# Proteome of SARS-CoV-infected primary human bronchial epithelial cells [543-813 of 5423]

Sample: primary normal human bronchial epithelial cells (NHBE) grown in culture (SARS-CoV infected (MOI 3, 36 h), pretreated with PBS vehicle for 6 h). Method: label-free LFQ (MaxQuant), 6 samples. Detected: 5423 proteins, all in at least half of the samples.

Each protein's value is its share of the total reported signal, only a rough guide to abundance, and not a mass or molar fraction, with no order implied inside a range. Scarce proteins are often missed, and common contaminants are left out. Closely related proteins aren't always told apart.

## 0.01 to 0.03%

- AARS1
- ABI1
- ACACA
- ACADVL
- ACOT2/ACOT1
- ACOT7
- ACSL3
- ADH5
- AFDN
- AK2
- AK4
- AKR1B1
- ALCAM
- ALDH7A1
- ALYREF
- ANXA7
- AP1B1
- APMAP
- APP
- ARF4
- ARL8B
- ARPC1A
- ARPC3
- ARPC5
- ATP1A1
- ATP6V1B2
- BSG
- BTF3
- CA2
- CAB39
- CAD
- CAPZA2
- CARS1
- CDC37
- CKB
- CLINT1
- CLIP1
- CNN3
- COMT
- COPB2
- COPE
- COPG1
- CORO1B
- COTL1
- CRIP2
- CRNN
- CRYAB
- CRYBG1
- CRYBG2
- CRYZ
- CSE1L
- CSNK2A1/CSNK2A3
- CYB5B
- CYFIP1
- DDT/DDTL
- DDX17
- DDX6
- DHX15
- DLD
- DLG1
- DYNC1I2
- DYNC1LI2
- EEF1B2
- EFHD2
- EGFR
- EHBP1L1
- EHD4
- EIF2S1
- EIF3E
- EIF3F
- EIF3G
- EIF3L
- EIF3M
- EIF4E
- EIF4G2
- EIF4H
- ELAVL1
- ELOC
- EMD
- EPS8L2
- ERP44
- ESD
- ETFA
- FAM120A
- FBL
- FBLIM1
- FDFT1
- FHL2
- FKBP3
- FLII
- FTH1
- FUBP1
- G3BP2
- GART
- GIPC1
- GLO1
- GOLGB1
- GPRC5A
- GYS1
- H3C15
- HEXB
- HNRNPA0
- HNRNPF
- HNRNPUL2
- HSD17B4
- HSPA4L
- IARS2
- IDI1
- IGF2BP2
- IL18
- IPO5
- ITGA3
- ITPR3
- KHDRBS1
- KHSRP
- KPNA4
- KYNU
- LAMP1
- LAMTOR3
- LARS1
- LCN2
- LDLR
- LMAN2
- LMNB2
- LPP
- LRRC59
- LUZP1
- LYPLA2
- MANF
- MAOA
- MAP2
- MAP2K1
- MAPRE1
- MICALL1
- MOGS
- MT2A/MT1G/MT1M
- MTAP
- MTPN
- NAGK
- NAP1L4
- NARS1
- NCKAP1
- NDRG2
- NFKB2
- NMES1
- NSDHL
- NUCB1
- NUMA1
- NUTF2
- PAFAH1B1
- PAFAH1B2
- PAK2
- PCMT1
- PDLIM4
- PEA15
- PGM1
- PICALM
- PIP4K2C
- PITRM1
- PLAU
- POR
- PPIF
- PPP1R13L
- PPP3CA
- PRDX4
- PRPF8
- PSMA2
- PSMA3
- PSMA6
- PSMA7
- PSMB5
- PSMB7
- PSMC2
- PSMC3
- PSMC6
- PSMD14
- PSMD3
- PSMD6
- PSME1
- PTGES3
- PTPN11
- PXDN
- RAB10
- RAB11FIP1
- RAB14
- RAB1A
- RAB2A
- RAB6A
- RAB7A
- RAC1
- RAD23B
- RAI14
- RALA
- RANBP1
- RBBP7
- RBMX
- RBP1
- RCN1
- RHOA
- RPL21
- RPL27A
- RPL28
- RPL31
- RPL32
- RPL9
- RPS11
- RPS21
- RPS26/RPS26P11
- RPS27
- RPS29
- RPS6KA1
- RUVBL1
- RUVBL2
- S100P
- SAR1A
- SARS1
- SCARB2
- SDHA
- SEC16A
- SEC23A
- SEPTIN11
- SEPTIN7
- SERPINB6
- SF3B1
- SKP1
- SLC2A1
- SNRNP70
- SPAG9
- SPTBN2
- SQSTM1
- SRRM2
- SRSF1
- SRSF2
- SRSF3
- SRSF7
- SSR4
- ST13/ST13P5
- STMN1
- STRN
- SULT2B1
- SVIL
- SWAP70
- TES
- TFG
- THRAP3
- TMED2
- TMEM43
- TNC
- TPD52L2
- TRIM25
- TRIM4
- TRIP10
- TRIP6
- TTLL12
- TXNDC5
- TXNRD1
- TYMP
- UBAP2L
- UBQLN1
- UBR4
- UPF1
- UQCRC1
- USO1
- USP14
- USP5
- VAMP8
- VPS26A
- XPNPEP1
- XPO1
- YAP1
- YARS1